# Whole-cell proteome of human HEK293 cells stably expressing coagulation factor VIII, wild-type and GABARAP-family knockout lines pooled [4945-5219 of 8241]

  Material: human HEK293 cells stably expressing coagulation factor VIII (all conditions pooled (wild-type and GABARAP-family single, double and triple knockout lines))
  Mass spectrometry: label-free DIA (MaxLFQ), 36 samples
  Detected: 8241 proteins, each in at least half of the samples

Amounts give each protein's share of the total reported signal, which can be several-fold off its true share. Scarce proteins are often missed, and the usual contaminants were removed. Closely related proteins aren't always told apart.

| gene name | accession | description | share (ppm) |
| --- | --- | --- | --- |
| CLSPN | Q9HAW4 | Claspin | 14 |
| DAB2 | P98082 | Disabled homolog 2 | 14 |
| SRFBP1 | Q8NEF9 | Serum response factor-binding protein 1 | 14 |
| ABLIM1 | O14639 | Actin-binding LIM protein 1 | 14 |
| TAF12 | Q16514 | Transcription initiation factor TFIID subunit 12 | 14 |
| MAN2A1 | Q16706 | Alpha-mannosidase 2 | 14 |
| SLC30A1 | Q9Y6M5 | Proton-coupled zinc antiporter SLC30A1 | 14 |
| COMMD8 | Q9NX08 | COMM domain-containing protein 8 | 14 |
| EAPP | Q56P03 | E2F-associated phosphoprotein | 14 |
| EHMT1 | Q9H9B1 | Histone-lysine N-methyltransferase EHMT1 | 14 |
| WASH6P | Q9NQA3 | WAS protein family homolog 6 | 14 |
| ARHGEF18 | Q6ZSZ5 | Rho guanine nucleotide exchange factor 18 | 14 |
| MRTFB | Q9ULH7 | Myocardin-related transcription factor B | 14 |
| PXN | P49023 | Paxillin | 14 |
| LDLRAP1 | Q5SW96 | Low density lipoprotein receptor adapter protein 1 | 14 |
| EHD2 | Q9NZN4 | EH domain-containing protein 2 | 14 |
| DIS3L2 | Q8IYB7 | DIS3-like exonuclease 2 | 14 |
| NCOA2 | Q15596 | Nuclear receptor coactivator 2 | 14 |
| PXK | Q7Z7A4 | PX domain-containing protein kinase-like protein | 14 |
| CRELD2 | Q6UXH1 | Protein disulfide isomerase CRELD2 | 14 |
| MYH11 | P35749 | Myosin-11 | 14 |
| EXOC6 | Q8TAG9 | Exocyst complex component 6 | 14 |
| NSMAF | Q92636 | Protein FAN | 14 |
| RBIS | Q8N0T1 | Ribosomal biogenesis factor | 14 |
| TARS3 | A2RTX5 | Threonine--tRNA ligase 2, cytoplasmic | 14 |
| ARSA | P15289 | Arylsulfatase A | 14 |
| RAD51C | O43502 | DNA repair protein RAD51 homolog 3 | 14 |
| AGPAT3 | Q9NRZ7 | 1-acyl-sn-glycerol-3-phosphate acyltransferase gamma | 14 |
| SEPTIN3 | Q9UH03 | Neuronal-specific septin-3 | 14 |
| NSMCE4A | Q9NXX6 | Non-structural maintenance of chromosomes element 4 homolog A | 14 |
| MT-ND5 | P03915 | NADH-ubiquinone oxidoreductase chain 5 | 14 |
| LRP1 | Q07954 | Prolow-density lipoprotein receptor-related protein 1 | 14 |
| B3GLCT | Q6Y288 | Beta-1,3-glucosyltransferase | 14 |
| GTPBP6 | O43824 | Putative GTP-binding protein 6 | 14 |
| NABP2 | Q9BQ15 | SOSS complex subunit B1 | 14 |
| TRIP11 | Q15643 | Thyroid receptor-interacting protein 11 | 14 |
| IFT56 | A0AVF1 | Intraflagellar transport protein 56 | 14 |
| DRAM2 | Q6UX65 | DNA damage-regulated autophagy modulator protein 2 | 14 |
| TUT7 | Q5VYS8 | Terminal uridylyltransferase 7 | 14 |
| SCAMP2 | O15127 | Secretory carrier-associated membrane protein 2 | 14 |
| ABCB1 | P08183 | ATP-dependent translocase ABCB1 | 14 |
| FOCAD | Q5VW36 | Focadhesin | 14 |
| PPIP5K1 | Q6PFW1 | Inositol hexakisphosphate and diphosphoinositol-pentakisphosphate kinase 1 | 14 |
| ENPEP | Q07075 | Glutamyl aminopeptidase | 14 |
| ALG14 | Q96F25 | UDP-N-acetylglucosamine transferase subunit ALG14 | 14 |
| RUFY3 | Q7L099 | Protein RUFY3 | 14 |
| STXBP5 | Q5T5C0 | Syntaxin-binding protein 5 | 14 |
| SEC22A | Q96IW7 | Vesicle-trafficking protein SEC22a | 14 |
| EP400 | Q96L91 | E1A-binding protein p400 | 14 |
| RNF185 | Q96GF1 | E3 ubiquitin-protein ligase RNF185 | 14 |
| ALDH6A1 | Q02252 | Methylmalonate-semialdehyde/malonate-semialdehyde dehydrogenase [acylating], mitochondrial | 14 |
| RRN3 | Q9NYV6 | RNA polymerase I-specific transcription initiation factor RRN3 | 14 |
| DONSON | Q9NYP3 | Protein downstream neighbor of Son | 14 |
| EMC9 | Q9Y3B6 | ER membrane protein complex subunit 9 | 14 |
| RB1 | P06400 | Retinoblastoma-associated protein | 14 |
| NKTR | P30414 | NK-tumor recognition protein | 14 |
| BAIAP2 | Q9UQB8 | BAR/IMD domain-containing adapter protein 2 | 14 |
| MTMR9 | Q96QG7 | Myotubularin-related protein 9 | 14 |
| ATG4C | Q96DT6 | Cysteine protease ATG4C | 14 |
| JMJD4 | Q9H9V9 | 2-oxoglutarate and iron-dependent oxygenase JMJD4 | 14 |
| DDX59 | Q5T1V6 | Probable ATP-dependent RNA helicase DDX59 | 14 |
| FAM107B | Q9H098 | Protein FAM107B | 14 |
| PAAT | Q9H8K7 | ATPase PAAT | 14 |
| MCFD2 | Q8NI22 | Multiple coagulation factor deficiency protein 2 | 14 |
| COQ7 | Q99807 | NADPH-dependent 3-demethoxyubiquinone 3-hydroxylase, mitochondrial | 14 |
| ROCK1 | Q13464 | Rho-associated protein kinase 1 | 14 |
| GPS2 | Q13227 | G protein pathway suppressor 2 | 14 |
| COG8 | Q96MW5 | Conserved oligomeric Golgi complex subunit 8 | 14 |
| COX14 | Q96I36 | Cytochrome c oxidase assembly protein COX14 | 14 |
| KNL1 | Q8NG31 | Outer kinetochore KNL1 complex subunit KNL1 | 14 |
| AGPAT4 | Q9NRZ5 | 1-acyl-sn-glycerol-3-phosphate acyltransferase delta | 14 |
| RMND5A | Q9H871 | E3 ubiquitin-protein transferase RMND5A | 14 |
| CARMIL2 | Q6F5E8 | Capping protein, Arp2/3 and myosin-I linker protein 2 | 14 |
| PDPR | Q8NCN5 | Pyruvate dehydrogenase phosphatase regulatory subunit, mitochondrial | 14 |
| TAB2 | Q9NYJ8 | TGF-beta-activated kinase 1 and MAP3K7-binding protein 2 | 14 |
| ZHX1 | Q9UKY1 | Zinc fingers and homeoboxes protein 1 | 14 |
| INIP | Q9NRY2 | SOSS complex subunit C | 14 |
| DUS2 | Q9NX74 | tRNA-dihydrouridine(20) synthase [NAD(P)+]-like | 14 |
| MMADHC | Q9H3L0 | Cobalamin trafficking protein CblD | 14 |
| PIGM | Q9H3S5 | GPI alpha-1,4-mannosyltransferase I, catalytic subunit | 14 |
| UQCC4 | Q4G0I0 | Ubiquinol-cytochrome c reductase complex assembly factor 4 | 14 |
| GALNT14 | Q96FL9 | Polypeptide N-acetylgalactosaminyltransferase 14 | 14 |
| TRIT1 | Q9H3H1 | tRNA dimethylallyltransferase | 14 |
| LATS1 | O95835 | Serine/threonine-protein kinase LATS1 | 14 |
| LRRC4B | Q9NT99 | Leucine-rich repeat-containing protein 4B | 14 |
| LARP1B | Q659C4 | La-related protein 1B | 14 |
| PIK3R2 | O00459 | Phosphatidylinositol 3-kinase regulatory subunit beta | 14 |
| P3H4 | Q92791 | Endoplasmic reticulum protein SC65 | 14 |
| NAF1 | Q96HR8 | H/ACA ribonucleoprotein complex non-core subunit NAF1 | 14 |
| APLP2 | Q06481 | Amyloid beta precursor like protein 2 | 14 |
| PNPLA6 | Q8IY17 | Patatin-like phospholipase domain-containing protein 6 | 14 |
| IFT20 | Q8IY31 | Intraflagellar transport protein 20 homolog | 14 |
| GOLGA8A/GOLGA8B | A7E2F4 | Golgin subfamily A member 8A | 14 |
| RB1CC1 | Q8TDY2 | RB1-inducible coiled-coil protein 1 | 14 |
| PCYT2 | Q99447 | Ethanolamine-phosphate cytidylyltransferase | 14 |
| RLF | Q13129 | Zinc finger protein Rlf | 14 |
| TJAP1 | Q5JTD0 | Tight junction-associated protein 1 | 14 |
| CCDC88C | Q9P219 | Protein Daple | 14 |
| SIX1 | Q15475 | Homeobox protein SIX1 | 14 |
| ZMIZ1 | Q9ULJ6 | Zinc finger MIZ domain-containing protein 1 | 14 |
| MSMO1 | Q15800 | Methylsterol monooxygenase 1 | 14 |
| ZDHHC13 | Q8IUH4 | Palmitoyltransferase ZDHHC13 | 14 |
| USP34 | Q70CQ2 | Ubiquitin carboxyl-terminal hydrolase 34 | 14 |
| REEP2 | Q9BRK0 | Receptor expression-enhancing protein 2 | 14 |
| DPM3 | Q9P2X0 | Dolichol-phosphate mannosyltransferase subunit 3 | 14 |
| MAK16 | Q9BXY0 | Protein MAK16 homolog | 14 |
| DDHD2 | O94830 | Triacylglycerol hydrolase DDHD2 | 14 |
| TOP3A | Q13472 | DNA topoisomerase 3-alpha | 14 |
| PPT2 | Q9UMR5 | Lysosomal thioesterase PPT2 | 14 |
| NAA16 | Q6N069 | N-alpha-acetyltransferase 16, NatA auxiliary subunit | 14 |
| NUB1 | Q9Y5A7 | NEDD8 ultimate buster 1 | 14 |
| WFS1 | O76024 | Wolframin | 14 |
| MYH14 | Q7Z406 | Myosin-14 | 14 |
| ZNF740 | Q8NDX6 | Zinc finger protein 740 | 14 |
| MAEA | Q7L5Y9 | E3 ubiquitin-protein transferase MAEA | 14 |
| MZT2B | Q6NZ67 | Mitotic-spindle organizing protein 2B | 14 |
| EIF4ENIF1 | Q9NRA8 | Eukaryotic translation initiation factor 4E transporter | 14 |
| RAPH1 | Q70E73 | Ras-associated and pleckstrin homology domains-containing protein 1 | 14 |
| TAF6 | P49848 | Transcription initiation factor TFIID subunit 6 | 14 |
| KIF21A | Q7Z4S6 | Kinesin-like protein KIF21A | 14 |
| TRMT10A | Q8TBZ6 | tRNA methyltransferase 10 homolog A | 14 |
| MND1 | Q9BWT6 | Meiotic nuclear division protein 1 homolog | 14 |
| RCL1 | Q9Y2P8 | RNA 3'-terminal phosphate cyclase-like protein | 14 |
| PAXIP1 | Q6ZW49 | PAX-interacting protein 1 | 14 |
| PPTC7 | Q8NI37 | Protein phosphatase PTC7 homolog | 14 |
| QPCTL | Q9NXS2 | Glutaminyl-peptide cyclotransferase-like protein | 14 |
| AFG2B | Q9BVQ7 | ATPase family gene 2 protein homolog B | 14 |
| UTP15 | Q8TED0 | U3 small nucleolar RNA-associated protein 15 homolog | 14 |
| CHAF1A | Q13111 | Chromatin assembly factor 1 subunit A | 14 |
| EXTL2 | Q9UBQ6 | Exostosin-like 2 | 14 |
| USP32 | Q8NFA0 | Ubiquitin carboxyl-terminal hydrolase 32 | 14 |
| MTMR12 | Q9C0I1 | Myotubularin-related protein 12 | 14 |
| RAB29 | O14966 | Ras-related protein Rab-7L1 | 14 |
| KIF15 | Q9NS87 | Kinesin-like protein KIF15 | 14 |
| NCOA1 | Q15788 | Nuclear receptor coactivator 1 | 14 |
| GPR180 | Q86V85 | Integral membrane protein GPR180 | 14 |
| SCLT1 | Q96NL6 | Sodium channel and clathrin linker 1 | 14 |
| LAMB2 | P55268 | Laminin subunit beta-2 | 14 |
| OSGEPL1 | Q9H4B0 | tRNA N6-adenosine threonylcarbamoyltransferase, mitochondrial | 14 |
| IFT74 | Q96LB3 | Intraflagellar transport protein 74 homolog | 14 |
| GFER | P55789 | FAD-linked sulfhydryl oxidase ALR | 14 |
| CENPO | Q9BU64 | Centromere protein O | 14 |
| CNOT6L | Q96LI5 | CCR4-NOT transcription complex subunit 6-like | 14 |
| PTPRS | Q13332 | Receptor-type tyrosine-protein phosphatase S | 14 |
| PRMT7 | Q9NVM4 | Protein arginine N-methyltransferase 7 | 14 |
| TTI2 | Q6NXR4 | TELO2-interacting protein 2 | 14 |
| GMEB1 | Q9Y692 | Glucocorticoid modulatory element-binding protein 1 | 14 |
| PBXIP1 | Q96AQ6 | Pre-B-cell leukemia transcription factor-interacting protein 1 | 14 |
| RIOX1 | Q9H6W3 | Ribosomal oxygenase 1 | 14 |
| TP53BP2 | Q13625 | Apoptosis-stimulating of p53 protein 2 | 14 |
| TTC33 | Q6PID6 | Tetratricopeptide repeat protein 33 | 14 |
| CSNK1D | P48730 | Casein kinase I isoform delta | 14 |
| ZFYVE19 | Q96K21 | Abscission/NoCut checkpoint regulator | 14 |
| ELL | P55199 | RNA polymerase II elongation factor ELL | 14 |
| PDZD8 | Q8NEN9 | PDZ domain-containing protein 8 | 14 |
| OSBPL6 | Q9BZF3 | Oxysterol-binding protein-related protein 6 | 14 |
| KYAT1 | Q16773 | Kynurenine--oxoglutarate transaminase 1 | 13 |
| NME6 | O75414 | Nucleoside diphosphate kinase 6 | 13 |
| ULK3 | Q6PHR2 | Serine/threonine-protein kinase ULK3 | 13 |
| ADGRL2 | O95490 | Adhesion G protein-coupled receptor L2 | 13 |
| TFDP1 | Q14186 | Transcription factor Dp-1 | 13 |
| LYSMD1 | Q96S90 | LysM and putative peptidoglycan-binding domain-containing protein 1 | 13 |
| CST3 | P01034 | Cystatin-C | 13 |
| SESTD1 | Q86VW0 | SEC14 domain and spectrin repeat-containing protein 1 | 13 |
| ELF1 | P32519 | ETS-related transcription factor Elf-1 | 13 |
| ARID4B | Q4LE39 | AT-rich interactive domain-containing protein 4B | 13 |
| CWF19L2 | Q2TBE0 | CWF19-like protein 2 | 13 |
| FKRP | Q9H9S5 | Ribitol 5-phosphate transferase FKRP | 13 |
| ZNF24 | P17028 | Zinc finger protein 24 | 13 |
| TMEM68 | Q96MH6 | DGAT1/2-independent enzyme synthesizing storage lipids | 13 |
| IVNS1ABP | Q9Y6Y0 | Influenza virus NS1A-binding protein | 13 |
| PODXL | O00592 | Podocalyxin | 13 |
| ARID3A | Q99856 | AT-rich interactive domain-containing protein 3A | 13 |
| INTS12 | Q96CB8 | Integrator complex subunit 12 | 13 |
| KIF3B | O15066 | Kinesin-like protein KIF3B | 13 |
| SMG6 | Q86US8 | Telomerase-binding protein EST1A | 13 |
| LRRC8A | Q8IWT6 | Volume-regulated anion channel subunit LRRC8A | 13 |
| MYSM1 | Q5VVJ2 | Deubiquitinase MYSM1 | 13 |
| DUSP14 | O95147 | Dual specificity protein phosphatase 14 | 13 |
| METAP1D | Q6UB28 | Methionine aminopeptidase 1D, mitochondrial | 13 |
| TUFT1 | Q9NNX1 | Tuftelin | 13 |
| PGM2L1 | Q6PCE3 | Glucose 1,6-bisphosphate synthase | 13 |
| ARL15 | Q9NXU5 | ADP-ribosylation factor-like protein 15 | 13 |
| CASP2 | P42575 | Caspase-2 | 13 |
| ITGB5 | P18084 | Integrin beta-5 | 13 |
| TAPT1 | Q6NXT6 | Transmembrane anterior posterior transformation protein 1 homolog | 13 |
| FBXL20 | Q96IG2 | F-box/LRR-repeat protein 20 | 13 |
| SLC25A32 | Q9H2D1 | Solute carrier family 25 member 32 | 13 |
| PSMC3IP | Q9P2W1 | Homologous-pairing protein 2 homolog | 13 |
| HSCB | Q8IWL3 | Iron-sulfur cluster co-chaperone protein HscB | 13 |
| TAP1 | Q03518 | Antigen peptide transporter 1 | 13 |
| PIGG | Q5H8A4 | GPI ethanolamine phosphate transferase 2, catalytic subunit | 13 |
| GPATCH8 | Q9UKJ3 | G patch domain-containing protein 8 | 13 |
| TAF5 | Q15542 | Transcription initiation factor TFIID subunit 5 | 13 |
| STBD1 | O95210 | Starch-binding domain-containing protein 1 | 13 |
| ATP2C1 | P98194 | Calcium-transporting ATPase type 2C member 1 | 13 |
| IFT57 | Q9NWB7 | Intraflagellar transport protein 57 homolog | 13 |
| TEAD1 | P28347 | Transcriptional enhancer factor TEF-1 | 13 |
| INTS6 | Q9UL03 | Integrator complex subunit 6 | 13 |
| TMEM223 | A0PJW6 | Transmembrane protein 223 | 13 |
| DHODH | Q02127 | Dihydroorotate dehydrogenase (quinone), mitochondrial | 13 |
| TTI1 | O43156 | TELO2-interacting protein 1 homolog | 13 |
| TFAP4 | Q01664 | Transcription factor AP-4 | 13 |
| SZRD1 | Q7Z422 | SUZ RNA-binding domain-containing | 13 |
| SKI | P12755 | Ski oncogene | 13 |
| ARMC9 | Q7Z3E5 | LisH domain-containing protein ARMC9 | 13 |
| PSD3 | Q9NYI0 | PH and SEC7 domain-containing protein 3 | 13 |
| DPH6 | Q7L8W6 | Diphthine--ammonia ligase | 13 |
| GMEB2 | Q9UKD1 | Glucocorticoid modulatory element-binding protein 2 | 13 |
| ZFC3H1 | O60293 | Zinc finger C3H1 domain-containing protein | 13 |
| HMG20B | Q9P0W2 | SWI/SNF-related matrix-associated actin-dependent regulator of chromatin subfamily E member 1-related | 13 |
| PNPLA2 | Q96AD5 | Patatin-like phospholipase domain-containing protein 2 | 13 |
| CCDC167 | Q9P0B6 | Coiled-coil domain-containing protein 167 | 13 |
| LRCH3 | Q96II8 | DISP complex protein LRCH3 | 13 |
| PAN3 | Q58A45 | PAN2-PAN3 deadenylation complex subunit PAN3 | 13 |
| CAMK2G | Q13555 | Calcium/calmodulin-dependent protein kinase type II subunit gamma | 13 |
| COPRS | Q9NQ92 | Coordinator of PRMT5 and differentiation stimulator | 13 |
| HIRA | P54198 | Protein HIRA | 13 |
| ITGA6 | P23229 | Integrin alpha-6 | 13 |
| RBMXL1 | Q96E39 | RNA binding motif protein, X-linked-like-1 | 13 |
| ERCC1 | P07992 | DNA excision repair protein ERCC-1 | 13 |
| RAP2A | P10114 | Ras-related protein Rap-2a | 13 |
| TPBG | Q13641 | Trophoblast glycoprotein | 13 |
| PPP3CC | P48454 | Serine/threonine-protein phosphatase 2B catalytic subunit gamma isoform | 13 |
| UBE2F | Q969M7 | NEDD8-conjugating enzyme UBE2F | 13 |
| UIMC1 | Q96RL1 | BRCA1-A complex subunit RAP80 | 13 |
| BORCS6 | Q96GS4 | BLOC-1-related complex subunit 6 | 13 |
| INTS5 | Q6P9B9 | Integrator complex subunit 5 | 13 |
| RABL2B | Q9UNT1 | Rab-like protein 2B | 13 |
| CBLB | Q13191 | E3 ubiquitin-protein ligase CBL-B | 13 |
| CLASRP | Q8N2M8 | CLK4-associating serine/arginine rich protein | 13 |
| AVL9 | Q8NBF6 | Late secretory pathway protein AVL9 homolog | 13 |
| SYNE1 | Q8NF91 | Nesprin-1 | 13 |
| ANKRD13A | Q8IZ07 | Ankyrin repeat domain-containing protein 13A | 13 |
| SUN1 | O94901 | SUN domain-containing protein 1 | 13 |
| FOXP1 | Q9H334 | Forkhead box protein P1 | 13 |
| FBXL19 | Q6PCT2 | F-box/LRR-repeat protein 19 | 13 |
| EMSY | Q7Z589 | BRCA2-interacting transcriptional repressor EMSY | 13 |
| MERTK | Q12866 | Tyrosine-protein kinase Mer | 13 |
| SSR3 | Q9UNL2 | Translocon-associated protein subunit gamma | 13 |
| CLU | P10909 | Clusterin | 13 |
| GLTP | Q9NZD2 | Glycolipid transfer protein | 13 |
| CORO1A | P31146 | Coronin-1A | 13 |
| COX11 | Q9Y6N1 | Cytochrome c oxidase assembly protein COX11, mitochondrial | 13 |
| FBXO30 | Q8TB52 | F-box only protein 30 | 13 |
| ECT2 | Q9H8V3 | Protein ECT2 | 13 |
| CCZ1B/CCZ1 | P86790 | Vacuolar fusion protein CCZ1 homolog B | 13 |
| WRN | Q14191 | Bifunctional 3'-5' exonuclease/ATP-dependent helicase WRN | 13 |
| ZHX3 | Q9H4I2 | Zinc fingers and homeoboxes protein 3 | 13 |
| MTCL2 | O94964 | Microtubule cross-linking factor 2 | 13 |
| BLOC1S4 | Q9NUP1 | Biogenesis of lysosome-related organelles complex 1 subunit 4 | 13 |
| CCDC9 | Q9Y3X0 | Coiled-coil domain-containing protein 9 | 13 |
| ENTR1 | Q96C92 | Endosome-associated-trafficking regulator 1 | 13 |
| NDUFB2 | O95178 | NADH dehydrogenase [ubiquinone] 1 beta subcomplex subunit 2, mitochondrial | 13 |
| ACAD10 | Q6JQN1 | Acyl-CoA dehydrogenase family member 10 | 13 |
| TUBGCP5 | Q96RT8 | Gamma-tubulin complex component 5 | 13 |
| HAUS3 | Q68CZ6 | HAUS augmin-like complex subunit 3 | 13 |
| GCAT | O75600 | 2-amino-3-ketobutyrate coenzyme A ligase, mitochondrial | 13 |
| WDR45B | Q5MNZ6 | WD repeat domain phosphoinositide-interacting protein 3 | 13 |
| TNRC6A | Q8NDV7 | Trinucleotide repeat-containing gene 6A protein | 13 |
| C15orf39 | Q6ZRI6 | Uncharacterized protein C15orf39 | 13 |
| LMBRD2 | Q68DH5 | G-protein coupled receptor-associated protein LMBRD2 | 13 |
| DCAF13 | Q9NV06 | DDB1- and CUL4-associated factor 13 | 13 |
| KCTD15 | Q96SI1 | BTB/POZ domain-containing protein KCTD15 | 13 |
| SH3KBP1 | Q96B97 | SH3 domain-containing kinase-binding protein 1 | 13 |
| PIAS2 | O75928 | E3 SUMO-protein ligase PIAS2 | 13 |
| DHX35 | Q9H5Z1 | Probable ATP-dependent RNA helicase DHX35 | 13 |
| HPS6 | Q86YV9 | BLOC-2 complex member HPS6 | 13 |
| PURB | Q96QR8 | Transcriptional regulator protein Pur-beta | 13 |
| ATG12 | O94817 | Ubiquitin-like protein ATG12 | 13 |
| RAB39B | Q96DA2 | Ras-related protein Rab-39B | 13 |
| ZNF609 | O15014 | Zinc finger protein 609 | 13 |
| SLC25A15 | Q9Y619 | Mitochondrial ornithine transporter 1 | 13 |
| SMC5 | Q8IY18 | Structural maintenance of chromosomes protein 5 | 13 |
| ZSWIM8 | A7E2V4 | Zinc finger SWIM domain-containing protein 8 | 13 |